Homo sapiens ACE2 (Angiotensin-converting enzyme 2) [Q9BYF1]

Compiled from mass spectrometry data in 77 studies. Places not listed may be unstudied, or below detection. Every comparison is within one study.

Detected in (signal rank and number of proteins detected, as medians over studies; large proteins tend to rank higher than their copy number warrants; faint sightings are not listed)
• HK-2 cells (Homo sapiens with Severe acute respiratory syndrome coronavirus 2); rank 87 of 4300 (1 study)
• A549-hACE2 cells; rank 110 of 6700 (1 study)
• A549-hACE2 cells (Homo sapiens with Severe acute respiratory syndrome coronavirus 2); rank 110 of 6700 (1 study)
• AC16 cells (Homo sapiens with Severe acute respiratory syndrome coronavirus 2); rank 96 of 4400 (1 study)
• SK-N-SH cells (Homo sapiens with Severe acute respiratory syndrome coronavirus 2); rank 120 of 4600 (1 study)
• jejunum; rank 52 of 160 (1 study)
• feces; rank 120 of 610 (1 study)
• 3D intestinal model; rank 180 of 1100 (1 study)
• amniotic fluid; rank 320 of 1700 (2 studies, 280 to 360)
• A549 cells (Homo sapiens with Severe acute respiratory syndrome coronavirus 2); rank 610 of 4100 (4 studies, 160 to 1200)
• 3D intestinal model (Homo sapiens with Entamoeba histolytica); rank 340 of 1200 (1 study)
• kidney tubulointerstitium; rank 940 of 6800 (1 study)
• kidney cortex; rank 800 of 4600 (2 studies, 670 to 940)
• A549-ACE2 cells; rank 1200 of 5700 (3 studies, 140 to 1300)
• granulosa cells; rank 950 of 3400 (3 studies, 450 to 1600)
• A549-ACE2 cells (Homo sapiens with Severe acute respiratory syndrome coronavirus 2); rank 1300 of 5700 (3 studies, 170 to 2100)
• A549-ACE2 cells (Homo sapiens with Severe acute respiratory syndrome-related coronavirus); rank 1300 of 5700 (1 study)
• jejunal mucosa; rank 1500 of 6400 (1 study)
• kidney; rank 1100 of 3200 (7 studies, 950 to 1600)
• heart; rank 1100 of 3100 (2 studies, 360 to 1900)
• ileum; rank 1200 of 3500 (1 study)
• bile; rank 960 of 2000 (2 studies, 860 to 1100)
• urine; rank 980 of 2000 (5 studies, 460 to 1500)
• testis; rank 1400 of 3900 (2 studies, 660 to 2200)
• intestine; rank 1100 of 2400 (2 studies, 580 to 1700)
• UMRC-2 cells; rank 1200 of 2400 (1 study)
• jejunal enterocytes; rank 2200 of 6200 (1 study)
• pancreatic duct-like organoids; rank 1800 of 3900 (1 study)
• left ventricle; rank 2300 of 6700 (2 studies, 1200 to 3500)
• kidney tubules; rank 2100 of 5000 (1 study)
• Huh7 cells (Homo sapiens with Severe acute respiratory syndrome coronavirus 2); rank 1900 of 4200 (1 study)
• interventricular septum; rank 2300 of 5400 (1 study)
• choroid plexus organoids; rank 2600 of 6300 (1 study)
• pheochromocytoma cells; rank 2000 of 3600 (1 study)
• intestinal organoid monolayers (Homo sapiens with microbial community); rank 2700 of 6300 (1 study)
• Caco-2 cells (Homo sapiens with Severe acute respiratory syndrome coronavirus 2); rank 2800 of 5200 (3 studies, 1500 to 4700)
• pancreatic islets; rank 3300 of 6900 (1 study)
• iPSC-derived cardiomyocytes; rank 3100 of 6000 (3 studies, 2000 to 3200)
• Calu-3 cells; rank 3500 of 7400 (1 study)
• colon organoids; rank 3700 of 7400 (1 study)
• lung; rank 3000 of 4700 (1 study)
• colon goblet cells; rank 3700 of 6800 (1 study)
• Calu-3 cells (Homo sapiens with Severe acute respiratory syndrome coronavirus 2); rank 3900 of 7400 (1 study)
• exocrine pancreas; rank 3700 of 6700 (1 study)
• myocardium; rank 3600 of 6000 (1 study)
• induced hepatocytes; rank 3800 of 5900 (1 study)
• thoracic aorta; rank 4100 of 6800 (1 study)
• Caco-2 cells; rank 4400 of 7400 (1 study)
• gastric cancer cell lines; rank 4900 of 7500 (1 study)

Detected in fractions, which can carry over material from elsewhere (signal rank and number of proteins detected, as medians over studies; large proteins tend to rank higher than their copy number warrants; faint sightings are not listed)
• amniotic fluid, extracellular vesicles; rank 89 of 3400 (3 studies, 16 to 140)
• urine, extracellular vesicles; rank 380 of 1900 (2 studies, 280 to 470)
• Caco-2 cells, culture medium; rank 630 of 2200 (1 study)

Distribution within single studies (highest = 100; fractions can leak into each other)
• HCC1937 cells 100, HCC1954 cells 38, HCC1187 cells 16, HCC70 cells 14, down to BT-549 cells 10
• HCC1937 cells 100, MDA-MB-468 cells 20, HCC2157 cells 19, SUM185PE cells 14, down to BT-549 cells 12

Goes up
• human A549 lung adenocarcinoma cells expressing ACE2 and H2B-mRFP, infected with SARS-CoV-2; MDM2 knockout vs non-targeting control, both infected with SARS-CoV-2: 2.3-fold (n=4)
• conditioned medium of human DiFi colorectal cancer cells; 3D bioreactor vs 2D plate culture, exomeres: quantified only in Exomere 3D (n=3)
• conditioned medium of human DiFi colorectal cancer cells; 3D bioreactor vs 2D plate culture, supermeres: 20-fold (n=3)
• human HCC827 lung adenocarcinoma cells; gefitinib-resistant HCC827/GR vs parental HCC827: quantified only in GR resistant (n=3)
• induced hepatocytes differentiated from human iPSCs in culture vs human induced pluripotent stem cells; induced hepatocytes vs iPSCs, both control: quantified only in iHep control (n=5)
• human jejunal enteroids derived from adult stem cells; apical-out suspension culture vs Matrigel culture, both in differentiation medium for 6 days: 24-fold (n=4)
• left ventricular myocardial tissue of human adults; aortic valve stenosis vs mitral valve regurgitation: 3.7-fold (n=17)
• pancreatic cells differentiated in vitro from human embryonic stem cell line HUES8; day 59 duct-like organoids vs day 13 pancreatic progenitors: 3.8-fold (n=3)
• formalin-fixed paraffin-embedded testis biopsies from men with azoospermia; Sertoli cell only syndrome vs obstructive azoospermia with normal spermatogenesis: 1.8-fold (n=9)

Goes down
• human A549-ACE2 cells; SARS-CoV-2 infection (24 h) vs mock: 1.6-fold (n=4)
• human A549-ACE2 cells; SARS-CoV-2 infection (24 h) vs uninfected: 1.9-fold (n=2)
• albumin-depleted amniotic fluid from pregnant women; about 26 weeks vs about 20 weeks of gestation: 2.5-fold (n=7)
• albumin-depleted amniotic fluid from pregnant women; about 31-33 weeks vs about 20 weeks of gestation: 2.6-fold (n=7)
• extracellular vesicles isolated from human amniotic fluid; term vs second trimester gestation: 40-fold (n=6)
• human Calu-3 lung adenocarcinoma cells; ancestral SARS-CoV-2 (3 days) vs UV-inactivated ancestral virus: 1.4-fold (n=3)
• human Calu-3 lung adenocarcinoma cells; ancestral SARS-CoV-2 (3 days) vs not infected: 1.5-fold (n=3)
• human Calu-3 lung adenocarcinoma cells; alpha variant SARS-CoV-2 (3 days) vs not infected: 1.6-fold (n=3)
• human Calu-3 lung adenocarcinoma cells; ancestral SARS-CoV-2 (7 days) vs UV-inactivated ancestral virus: 1.6-fold (n=3); this study has 2 more such comparisons
• adjacent non-tumour kidney tissue from patients with chromophobe renal cell carcinoma; chromophobe renal cell carcinoma tumour vs adjacent healthy kidney tissue: quantified only in healthy kidney (n=10)
• early-stage non-small cell lung cancer tumours; squamous cell carcinoma vs adenocarcinoma: 1.6-fold (n=32)
• early-stage non-small cell lung cancer tumours; large cell neuroendocrine carcinoma vs adenocarcinoma: 2-fold (n=10)

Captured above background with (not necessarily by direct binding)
• anti-V5 pull-downs from human A549 cells expressing doxycycline-induced V5-tagged proteins; V5-FFAR2 pull-down vs V5-EGFP pull-down, both after IFNα: quantified only in FFAR2 IFN (n=3)

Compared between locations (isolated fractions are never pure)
• conditioned medium of human DiFi colorectal cancer cells grown in a 3D hollow-fiber bioreactor; non-vesicular fraction vs small EVs: quantified only in Small EVs (n=4)

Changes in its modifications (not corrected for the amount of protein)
• K625 ubiquitination (GlyGly-Lys) (Q9BYF1): human A549-ACE2 cells; SARS-CoV-2 infection (24 h) vs mock: quantified only in SARS-CoV-2 24 h (n=4)